Title: rdgA Eye-specific diacylglycerol kinase in Drosophila melanogaster [Q09103]

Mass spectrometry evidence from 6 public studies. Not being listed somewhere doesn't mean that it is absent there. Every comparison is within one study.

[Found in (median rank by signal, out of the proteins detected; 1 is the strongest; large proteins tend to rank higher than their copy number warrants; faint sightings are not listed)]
• head; rank 150 of 4600 (4 studies, 100 to 240)
• whole body; rank 1600 of 3100 (1 study)

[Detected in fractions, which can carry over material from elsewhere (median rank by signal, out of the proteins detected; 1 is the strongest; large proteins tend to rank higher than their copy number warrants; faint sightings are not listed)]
• brain, mitochondria; rank 480 of 2000 (1 study)